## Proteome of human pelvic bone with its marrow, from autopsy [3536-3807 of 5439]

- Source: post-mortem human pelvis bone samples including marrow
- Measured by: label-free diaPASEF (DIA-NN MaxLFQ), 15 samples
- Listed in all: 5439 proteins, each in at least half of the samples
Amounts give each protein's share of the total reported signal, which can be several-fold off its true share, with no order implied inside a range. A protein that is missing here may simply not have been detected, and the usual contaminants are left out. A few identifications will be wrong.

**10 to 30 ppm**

- ABCB7
- ACAN
- ACOT8
- ACTR10
- ACY1
- AGPAT1
- AIDA
- AKR7A3
- ANKRD22
- ANKRD44
- ARFGEF2
- ARMT1
- ASF1A
- ASH2L
- ASRGL1
- ATG4B
- ATP11C/ATP11B
- ATP2B1
- BCL2L15
- BDH2
- BLOC1S3
- BLOC1S4
- BNIP2
- BPNT1
- C9orf78
- CAMK2G
- CC2D1A
- CCDC77
- CCNDBP1
- CD55
- CD81
- CD82
- CD84
- CDC16
- CDC26
- CDCA8
- CDK5
- CDV3
- CETN2
- CFDP1
- CGGBP1
- CKS2
- CLEC11A
- CLEC5A
- CLP1
- CLPTM1L
- CLPX
- CNOT9
- CNPY4
- COA3
- COG4
- COMMD1
- COMMD6
- CPM
- CRNKL1
- CRYZL1
- CTBP2
- CTDP1
- CTTN
- CYP1B1
- CYP20A1
- DAB2
- DDX20
- DDX47
- DHRS7B
- DHX29
- DIAPH2
- DRAP1
- DRG2
- ECE1
- EHHADH
- ELP2
- EMC8
- ENAH
- ETV6
- EXOSC10
- EXOSC5
- FAM107B
- FAM114A2
- FBXO22
- FCGR1A
- FHIP2A
- FHOD1
- FUT4
- FXN
- GAA
- GDE1
- GINS3
- GLTP
- GMEB1
- GNL1
- GNL3
- GOLGA7
- GORASP2
- GOSR2
- GPSM3
- GTF3C1
- GTF3C2
- HAUS1
- HAX1
- HECTD3
- HERC4
- HEXIM1
- HOOK3
- HYPK
- IGLV3-21
- IMP4
- IMPA2
- INPP5B
- IPO11
- IPO8
- IRF5
- ITGA2
- ITGAV
- KCMF1
- KLKB1
- KPNA6
- LACTB
- LAMB2
- LDB3
- LGALS8
- LILRA3
- LIN7A
- LRCH3
- LRRC25
- LRRK1
- LSS
- LYPLAL1
- LYRM4
- LYST
- LYVE1
- MAU2
- MDC1
- MED1
- MEMO1
- METTL9
- MFAP1
- MFGE8
- MIA2
- MON1B
- MPC2
- MPG
- MRPL11
- MRPL18
- MRPL28
- MRPS30
- MRPS33
- MRRF
- MSR1
- MSRB3
- MTA1
- MTARC1
- MYH6
- MYOM2
- NAA25
- NACC1
- NAGLU
- NAXD
- NCAPG2
- NECAP1
- NFAM1
- NFU1
- NHLRC2
- NOC4L
- NOP10
- NUMB
- NUP133
- NUP188
- NUP50
- OLFML2A
- OSGEP
- PANK2
- PARN
- PDAP1
- PDCD5
- PDPR
- PDZD8
- PELO
- PFKFB2
- PHYKPL
- PLCH1
- PLD1
- PLXDC2
- POLE
- POLR3B
- PPIF
- PPIG
- PPP2CA
- PPP4C
- PRCC
- PRIM2
- PRRC1
- PTER
- PTGES2
- PTPN9
- PTPRA
- PTPRE
- PURB
- PXMP2
- RAB11FIP1
- RAB13
- RAB38/RAB32
- RABEP1
- RAE1
- RANBP10
- RBM10
- RBM7
- RETSAT
- RFC1
- RICTOR
- RING1
- RIPK1
- RMDN1
- RMND5A
- RNASE6
- RPL7L1
- RPTOR
- RRP9
- RTN1
- RUSF1
- SARS2
- SBNO2
- SENP2
- SEPTIN1
- SHOC2
- SIRPB1
- SLC1A4
- SLC1A5
- SLC29A1
- SLC30A7
- SLC43A3
- SMPDL3B
- SNX15
- SOAT1
- SORT1
- SP110
- SPRYD4
- SRSF11
- SSH3
- STAU1
- STBD1
- STX10
- STXBP1
- TANC2
- TARS2
- TBC1D17
- TIMM50
- TLCD4
- TMBIM1
- TMED3
- TMEM214
- TNNC1
- TNPO2
- TNS2
- TONSL
- TRAK2
- TREML1
- TXLNA
- TXNRD2
- UBA3
- UBE2Z
- UBE4A
- USP10
- USP25
- USP48
- VKORC1L1
- VNN2
- VPS35L
- VRK3
- WDR13
- WDR44
- ZC3HAV1L